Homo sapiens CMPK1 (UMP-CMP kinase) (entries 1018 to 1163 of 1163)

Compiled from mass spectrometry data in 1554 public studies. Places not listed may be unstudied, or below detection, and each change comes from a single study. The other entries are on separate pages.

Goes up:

- 10-week cortical organoids differentiated from human induced pluripotent stem cells vs human induced pluripotent stem cells (UCLiOO017-A-1 line) | cortical organoids (IDMA medium) vs undifferentiated iPSCs | 3.5-fold (n=3)
- 10-week cortical organoids differentiated from human induced pluripotent stem cells vs human induced pluripotent stem cells (UCLiOO017-A-1 line) | cortical organoids (BrainPhys medium) vs undifferentiated iPSCs | 2.5-fold (n=3)
- embryoid bodies differentiated from human hi12 iPSCs vs human hi12 induced pluripotent stem cells | embryoid bodies vs iPSCs | 1.3-fold (n=3)
- microdissected parenchymal regions of pancreas from pancreatic ductal adenocarcinoma patients | neoplastic parenchyma vs histologically healthy acinar parenchyma | 2.9-fold (n=9)
- human GSC456 glioblastoma stem cells | YRDC knockdown vs control knockdown, both in high threonine medium | 1.4-fold (n=4)
- human H1944 lung adenocarcinoma cells grown after hormone deprivation | hydrocortisone (2.75 µM, 48 h) vs vehicle | 2.4-fold (n=3)
- human HCC827 lung adenocarcinoma cells | gefitinib-resistant HCC827/GR vs parental HCC827 | 1.6-fold (n=3)
- CD34-positive hematopoietic stem cells from mobilized peripheral blood of healthy donors, expanded in vitro | 14 days on 3D PDMS scaffolds vs day 0 | 1.5-fold (n=4)
- human induced pluripotent stem cells undergoing hepatogenic differentiation | day 12 of hepatogenic differentiation vs day 0 undifferentiated | 5.5-fold (n=4)
- human induced pluripotent stem cells undergoing hepatogenic differentiation | day 12 of HC3X differentiation vs day 0 undifferentiated | 7.5-fold (n=4)
- human induced pluripotent stem cells undergoing hepatogenic differentiation | day 20 of HC3X differentiation vs day 0 undifferentiated | 7.8-fold (n=4)
- human HT29 colorectal cancer cells | PHD2 and GSTP1 double knockout vs control | 1.7-fold (n=3)
- human hTERT RPE-1 retinal pigment epithelial cells | ionizing radiation-induced senescence vs proliferating cells | 2-fold (n=4)
- proliferative early-passage human IMR90 lung fibroblasts | Inflachromene (5 days) vs untreated | 1.7-fold (n=3)
- induced hepatocytes differentiated from human iPSCs in culture vs human induced pluripotent stem cells | induced hepatocytes vs iPSCs, both control | 4.6-fold (n=5)
- human hiPSC-derived Ngn2-induced neurons vs human hiPSCs | Ngn2-induced neurons (18 days) vs hiPSCs | 2.2-fold (n=2)
- human iPSC-derived NGN2-induced glutamatergic neurons | differentiation time point 10 vs time point 1 | 2.9-fold (n=2)
- H9 human embryonic stem cells differentiating into induced neurons by NGN2 induction | day 4 vs day 0 of neuronal differentiation | 1.4-fold (n=2)
- H9 human embryonic stem cells differentiating into induced neurons by NGN2 induction | day 6 vs day 0 of neuronal differentiation | 1.5-fold (n=2)
- H9 human embryonic stem cells differentiating into induced neurons by NGN2 induction | day 8 vs day 0 of neuronal differentiation | 1.9-fold (n=2)
- H9 human embryonic stem cells differentiating into induced neurons by NGN2 induction | day 10 vs day 0 of neuronal differentiation | 2.3-fold (n=2)
- H9 human embryonic stem cells differentiating into induced neurons by NGN2 induction | day 12 vs day 0 of neuronal differentiation | 2.1-fold (n=2)
- human iPSC-derived NGN2-induced glial-free excitatory neurons (igNeurons) differentiated from iPSCs | 9 days of differentiation vs undifferentiated iPSCs | 2.7-fold (n=3)
- human iPSC-derived NGN2-induced glial-free excitatory neurons (igNeurons) differentiated from iPSCs | day 40 neurons vs undifferentiated iPSCs | 2.5-fold (n=3)
- human iPSC-derived cells carrying doxycycline-inducible NGN2, cultured feeder-free | day 7 of neuronal induction vs undifferentiated iPSCs | 3.1-fold (n=3)
- human iPSC-derived cells carrying doxycycline-inducible NGN2, cultured feeder-free | day 14 of neuronal induction vs undifferentiated iPSCs | 3-fold (n=3)
- human iPSC-derived cardiomyocytes | day 60 vs day 5 of maturation, cTnC D65A mutant | 2.4-fold (n=3)
- human iPSC-derived endothelial cells vs human induced pluripotent stem cells | iPSC-derived endothelial cells (day 21) vs undifferentiated iPSCs | 6-fold (n=3)
- human induced pluripotent stem cells differentiated into keratinocytes in culture | day 17 of differentiation vs day 0 | 3.8-fold (n=5)
- human KOLF2.1J iPSCs differentiated into neurons in culture | day 10 of neuronal differentiation vs undifferentiated iPSCs | 2-fold (n=5)
- human KOLF2.1J iPSCs differentiated into neurons in culture | day 14 of neuronal differentiation vs undifferentiated iPSCs | 2.9-fold (n=5)
- human KOLF2.1J iPSCs differentiated into neurons in culture | day 21 of neuronal differentiation vs undifferentiated iPSCs | 2.4-fold (n=5)
- human KOLF2.1J iPSCs differentiated into neurons in culture | day 28 of neuronal differentiation vs undifferentiated iPSCs | 2.1-fold (n=5)
- human NGN3-inducible iPSC-derived neurons (NGN3m line) differentiated in culture | day 3 vs day 0 of doxycycline-induced NGN3 differentiation | 2.3-fold (n=3)
- human NGN3-inducible iPSC-derived neurons (NGN3m line) differentiated in culture | day 5 vs day 0 of doxycycline-induced NGN3 differentiation | 2-fold (n=3)
- human Ff-I01 iPSCs differentiated into hepatocyte-like cells in 2D culture | day 4 of differentiation vs day 0 iPSCs | 1.4-fold (n=2)
- human Ff-I01 iPSCs differentiated into hepatocyte-like cells in 2D culture | day 13 of differentiation vs day 0 iPSCs | 1.5-fold (n=3)
- human Ff-I01 iPSCs differentiated into hepatocyte-like cells in 2D culture | day 17 of differentiation vs day 0 iPSCs | 2.5-fold (n=2)
- human Ff-I01 iPSCs differentiated into hepatocyte-like cells in 2D culture | day 21 of differentiation vs day 0 iPSCs | 4.3-fold (n=3)
- human jejunal enteroids derived from adult stem cells | basal-out suspension culture vs Matrigel culture, both in differentiation medium for 6 days | 2.8-fold (n=4)
- human jejunal enteroids derived from adult stem cells | apical-out suspension culture vs Matrigel culture, both in differentiation medium for 6 days | 2.5-fold (n=4)
- lysosomes isolated by Lyso-IP from human K562 CRISPRi cells (total lysosomal extract) | ATP6V1E1 knockdown vs non-targeting control | 1.5-fold (n=3)
- RIPA-insoluble protein fraction of human liver tissue | severe alcohol-related hepatitis vs alcohol-related cirrhosis | 1.9-fold (n=11)
- surgically resected lung tissue from lung adenocarcinoma patients | lung adenocarcinoma vs matched adjacent normal lung | 1.7-fold (n=22)
- airway cells laser-microdissected from human lung tissue sections | fibrotic honeycomb airways vs non-fibrotic control airways | 2.3-fold (n=6)
- airway cells laser-microdissected from human lung tissue sections | fibrotic honeycomb airways vs fibrotic uninvolved airways | 1.6-fold (n=10)
- human MCF7 breast cancer cells | tamoxifen-resistant (TAMR) vs parental, both serum-starved and unstimulated | 1.7-fold (n=3)
- human MDA-MB-231 breast cancer cells | palbociclib (7 days) vs DMSO, in serum-containing medium | 1.5-fold (n=2)
- human MDA-MB-231 breast cancer cells | palbociclib (7 days) vs DMSO, serum-free medium for the last 24 h | 1.6-fold (n=3)
- serum-free culture medium of human MDA-MB-231 breast cancer cells | palbociclib (7 days) vs DMSO | 1.7-fold (n=3)
- neural progenitor cells differentiated from human induced pluripotent stem cells vs human induced pluripotent stem cells | neural progenitor cells vs pluripotent stem cells | 4.1-fold (n=6)
- 3D neural stem cell spheroids derived from human SBAD2 iPSCs by neural induction vs human SBAD2 induced pluripotent stem cells | day 21 neural stem cells vs day 0 iPSCs | 3.7-fold (n=5)
- human neuroblastoma cells | CREB knockdown vs control | 2.2-fold (n=3)
- pancreatic cells differentiated in vitro from human embryonic stem cell line HUES8 | day 59 duct-like organoids vs day 13 pancreatic progenitors | 1.9-fold (n=3)
- human RD embryonal rhabdomyosarcoma cells | STAU1 knockdown vs control | 1.7-fold (n=3)
- human ReNcell neural stem cells differentiated into neurons | day 18 vs day 0 of neuronal induction, 2D culture | 1.4-fold (n=2)
- human RPE1 cells arrested in G1 with palbociclib | palbociclib alone (enlarged) vs palbociclib plus Torin1 for 6 days | 1.6-fold (n=3)
- human pluripotent stem cells differentiating into cerebral organoids | 8 days vs 0 min of differentiation | 1.5-fold (n=4)
- postoperative abdominal drain fluid from patients after pancreatic surgery | postoperative leakage vs no leakage, day 1 after surgery | 1.7-fold (n=14)
- culture supernatant of human THP-1 cells | TNF plus cycloheximide (4 h) vs before treatment | 2.1-fold (n=4)
- tissue-engineered human veins | reconditioning with whole blood vs decellularized | 9.2-fold (n=15)
- secreted proteins in culture medium of human WI-26 fibroblasts | GRASP55 knockout vs wild type | 2.3-fold (n=4)

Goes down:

- migrasomes purified from human 786-O renal carcinoma cells | ITM2B knockdown vs control | 1.8-fold (n=3)
- human bone marrow reticulocytes vs human circulating reticulocytes isolated from peripheral blood | bone marrow (immature) reticulocytes vs circulating reticulocytes | 3-fold (n=4)
- colorectal carcinoma tissue vs colorectal adenoma tissue | colorectal cancer vs adenoma | 1.8-fold (n=30)
- cultured human cells | STM METTL3 inhibitor vs DMSO | 1.4-fold (n=4)
- human neocortex-derived neuroepithelial stem cell cultures | 60 days of differentiation vs undifferentiated stem cells | 2.1-fold (n=3)
- human neocortex-derived neuroepithelial stem cell cultures | 120 days of differentiation vs undifferentiated stem cells | 1.7-fold (n=2)
- frontal cortex tissue homogenates from human donors | Alzheimer's disease (Braak 4-6) vs non-demented controls (Braak 0-3) | 1.5-fold (n=30)
- frontal cortex tissue homogenates from human donors | cerebral amyloid angiopathy vs non-demented controls (Braak 0-3) | 1.5-fold (n=5)
- hepatic progenitor cells (day 9 of differentiation) derived from human embryonic stem cells | HNF4A DNA-binding domain deletion vs wild type, at day 9 | 2.2-fold (n=4)
- human HFFF-TERT fibroblasts | MG132 (from 2 h after infection) vs no MG132, in vaccinia virus infection at 12 h | 1.4-fold (n=3)
- human induced pluripotent stem cells 201B7 vs human dermal fibroblasts HDF1388 in culture | iPSC 201B7 vs parental dermal fibroblasts | 10-fold (n=3)
- infrarenal abdominal aorta tissue from human adults | aneurysm tissue without thrombus vs control aorta | 2-fold (n=5)
- human Ff-I01 iPSCs differentiated into hepatocyte-like cells in 2D culture | day 7 of differentiation vs day 0 iPSCs | 1.3-fold (n=3)
- human Ff-I01 iPSCs differentiated into hepatocyte-like cells in 2D culture | day 9 of differentiation vs day 0 iPSCs | 1.4-fold (n=3)
- adjacent non-tumour kidney tissue from patients with chromophobe renal cell carcinoma | chromophobe renal cell carcinoma tumour vs adjacent healthy kidney tissue | 2.1-fold (n=10)
- immortalized human KM155C25 skeletal muscle satellite cells | differentiation day 3 (72 h) vs proliferating myoblasts (day -1) | 1.5-fold (n=3)
- immortalized human KM155C25 skeletal muscle satellite cells | differentiation day 4 (96 h) vs proliferating myoblasts (day -1) | 1.5-fold (n=3)
- liver tissue from patients with hepatocellular carcinoma | hepatocellular carcinoma tumor vs adjacent non-tumor tissue | 1.8-fold (n=124)
- formalin-fixed paraffin-embedded liver tissue from patients with hepatocellular carcinoma | lymphocyte-rich hepatocellular carcinoma vs adjacent normal tissue | 1.6-fold (n=13)
- immune cell-depleted cell pellets (tumor, hepatocyte and stromal cells) from liver tissue of patients with hepatocellular carcinoma | hepatocellular carcinoma tumor vs adjacent non-tumorous liver | 1.6-fold (n=29)
- RIPA-soluble protein fraction of human liver tissue | severe alcohol-related hepatitis vs healthy liver | 1.6-fold (n=11)
- RIPA-soluble protein fraction of human liver tissue | severe alcohol-related hepatitis vs alcohol-related cirrhosis | 1.8-fold (n=12)
- formalin-fixed paraffin-embedded pancreas tissue from people | acinar cell carcinoma vs normal | 1.6-fold (n=9)
- formalin-fixed paraffin-embedded pancreas tissue from people | pancreatoblastoma vs normal | 1.9-fold (n=9)
- human SH-SY5Y neuroblastoma cells | retinoic acid in 10% FBS for 6 days vs undifferentiated | 1.8-fold (n=3)
- human SH-SY5Y neuroblastoma cells | retinoic acid in 3% FBS for 6 days vs undifferentiated | 1.6-fold (n=3)
- patient-derived SU-DIPGXIII diffuse midline glioma cells | FB23-2 (8 µM, 24 h) vs DMSO | 1.6-fold (n=3)
- human SUM159 breast cancer cells | MZ1-resistant vs parental | 1.5-fold (n=4)
- PMA-differentiated human THP-1 macrophages | MVA infection (12 h) vs mock-infected (12 h) | 1.3-fold (n=2)
- culture supernatant of human U937 cells | TNF plus Smac mimetic plus IDN-6556 (3 h) vs untreated | 1.9-fold (n=4)
- culture supernatant of human U937 cells | TNF plus Smac mimetic plus IDN-6556 (7 h) vs untreated | 1.9-fold (n=4)

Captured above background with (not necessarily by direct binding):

- streptavidin pull-downs of biotinylated proteins from human cells with doxycycline-inducible TurboID fusions | RAF1 catalytic domain-TurboID vs GFP-TurboID, both amino acid starved for 30 min | quantified only in CAT AA starved (n=3)
- anti-AGT immunoprecipitates from human HEK293 cells | AGT-Mi-expressing cells vs untransfected cells, anti-AGT pull-down | 4.2-fold (n=3)
- streptavidin pull-downs of biotinylated proteins from human HEK293 Flp-In T-REx cells | BioID2-RPA3 pull-down vs parental cells without bait, untreated | quantified only in RPA3 untreated (n=3)
- APEX2 proximity-labelling streptavidin pull-downs from human HEK293 Flp-In T-REx cells | APEX2-ULK1 vs APEX2 alone, both with FIP200 siRNA | 2.4-fold (n=3)
- human L3.6pl pancreatic cancer cells | 3D spheroids (tumor-initiating cell enriched) vs 2D culture | 1.4-fold (n=2)
- avidin pull-downs of biotinylated proteins from human MDA-MB-231 breast cancer cells stably expressing BirA* fusions, grown on gelatin with biotin | DeltaPX-Tks5-BirA* pull-down vs BirA* alone pull-down | 2.2-fold (n=2)
- streptavidin pull-downs of biotinylated proteins from human MRC-5/hTERT lung fibroblasts expressing TurboID fusions | STAT1-TurboID vs TurboID-GFP, no IFN-α2 | 4.7-fold (n=3)
- streptavidin pull-downs of biotinylated proteins from human MRC-5/hTERT lung fibroblasts expressing TurboID fusions | STAT1-TurboID vs TurboID-GFP, both with IFN-α2 for 20 min | 5.5-fold (n=3)
- streptavidin pull-downs of biotinylated proteins from human MRC-5/hTERT lung fibroblasts expressing TurboID fusions | STAT1-TurboID vs TurboID-GFP, both with IFN-α2 for 120 min | 6.9-fold (n=3)
- streptavidin pull-downs from a human pancreatic cell line (KP4, Suit-2 or h6c7) expressing BirA* constructs | BirA*-KRasG12V pull-down vs BirA* alone, cells on plastic dishes | 2.7-fold (n=3)
- anti-FLAG pull-downs from human SW480 colon cancer cells | Flag-Tet2CD pull-down vs empty vector pull-down | quantified only in SW480 Tet2CD (n=3, technical repeats)
- streptavidin pull-downs from human U87MG glioma cells | surface-biotinylated capture vs control capture, hypoxia | 5.2-fold (n=3)
- streptavidin pull-downs from human U87MG glioma cells | endocytosed biotinylated capture vs control capture, normoxia | 3.3-fold (n=3)
- streptavidin pull-downs from human U87MG glioma cells | endocytosed biotinylated capture vs control capture, hypoxia | 3.7-fold (n=3)

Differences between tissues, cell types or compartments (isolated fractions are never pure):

- Homo sapiens | embryonal carcinoma cells vs foreskin fibroblasts | 1.7-fold lower (n=3)
- Homo sapiens | primary adipocytes vs stromal vascular fraction | 2.1-fold higher (n=7)
- guanidine-HCl extracts of thoracic aortic aneurysm tissue from patients | anion exchange late peak vs protein extract | 7.3-fold lower (n=3)
- guanidine-HCl extracts of thoracic aortic aneurysm tissue from patients | heparin cation exchange peak vs protein extract | 2.8-fold higher (n=4)
- Homo sapiens | blood outgrowth endothelial cells vs umbilical vein endothelial cells, both untreated | 1.5-fold higher (n=3)
- extracellular vesicles isolated by density gradient from postmortem brain tissue of individuals with Alzheimer's disease | density fraction 4 (endo-lysosomal-enriched EVs) vs fraction 1 (plasma membrane-enriched EVs) | 2.3-fold higher (n=8)
- Homo sapiens CD4+ T cells | nucleus vs cytosol, resting cells | 5-fold lower (n=3)
- Homo sapiens CD4+ T cells | membrane/organelle fraction vs cytosol, resting cells | 3.9-fold lower (n=3)
- cortical brain tissue of healthy adult humans | isolated cerebral vessels vs bulk cortical tissue | 2.9-fold lower (n=4)
- Homo sapiens cultured cells | nucleus vs cytoplasm in mock-infected cells | 16-fold lower (n=4)
- Homo sapiens | cultured fibroblasts vs cultured keratinocytes | 3.1-fold higher (n=5)
- conditioned medium of human DiFi colorectal cancer cells | supermeres vs extracellular vesicle pellet, 2D culture | 6.3-fold higher (n=3)
- Homo sapiens | embryonic stem cells vs foreskin fibroblasts | 3.6-fold lower (n=3)
- laser-capture microdissected formalin-fixed lung tissue from humans | fibroblastic foci vs IPF alveoli | 3.8-fold lower (n=12)
- Homo sapiens | fibroblasts vs iPSCs | 3.9-fold higher (n=3)
- Homo sapiens | foreskin fibroblasts vs H9 embryonic stem cells | 2.7-fold higher (n=3)
- Homo sapiens | foreskin fibroblasts vs HS980 embryonic stem cells | 2.5-fold higher (n=3)
- Homo sapiens foreskin fibroblasts | nuclear vs cytoplasmic fraction, mock-infected | 10-fold lower (n=3)
- Homo sapiens HEK293F cells | nuclear fraction vs cytoplasmic fraction | 19-fold lower (n=4)
- Homo sapiens | hepatic stellate cells vs hepatocytes | 4.6-fold lower (n=3)
- Homo sapiens | HepG2 cells vs PH5CH hepatocytes | 1.6-fold higher (n=3)
- Homo sapiens | HT-29 cells vs iPSCs | 3.9-fold higher (n=3)
- Homo sapiens | Huh-7 Lunet hepatoma cells vs HEK293 cells | 4.1-fold higher (n=4)
- Homo sapiens | HUVECs vs iPSCs | 6.1-fold higher (n=3)
- Homo sapiens | hiPS cells vs HEK293 cells, both carrying inducible KRAB-dCas9 | 1.9-fold lower (n=3)
- Homo sapiens iPSC-derived cortical neurons | neurites vs somata, wild-type ZNF804A | 2.4-fold higher (n=5)
- Homo sapiens | KURAMOCHI vs NIHOVCAR3 cells | 2.9-fold higher (n=6)
- Homo sapiens | liver sinusoidal endothelial cells vs hepatocytes | 4-fold lower (n=3)
- extracellular vesicles from human MDA-MB-231 breast cancer cells | MoVes vs small EVs | 2.2-fold higher (n=3)
- human neural stem cells | nucleus vs whole cell input | 3.4-fold lower (n=4)
- human neural stem cells | nucleus vs cytosol | 4.2-fold lower (n=4)
- Homo sapiens | RKO cells vs iPSCs | 3.9-fold higher (n=3)
- human SW480 colorectal cancer cells | small extracellular vesicles vs cell lysate | 1.9-fold higher (n=3)
- human SW480 colorectal cancer cells | large extracellular vesicles vs cell lysate | 1.9-fold higher (n=3)
- human SW620 colorectal cancer cells | large extracellular vesicles vs cell lysate | 1.9-fold higher (n=3)
- human SW620 colorectal cancer cells | small membrane-bound remnants vs cell lysate | 2-fold higher (n=3)
- Homo sapiens trophectoderm stem cells | extracellular vesicles vs whole cell lysate | 2.4-fold higher (n=6)
- Homo sapiens | whole adipose tissue vs stromal vascular fraction | 1.9-fold higher (n=7)

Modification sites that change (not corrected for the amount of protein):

- K88 acetylation (P30085): human HAP1 cells | HDAC3 knockout with catalytically inactive HDAC3 vs wild type | 1.4-fold lower (n=3)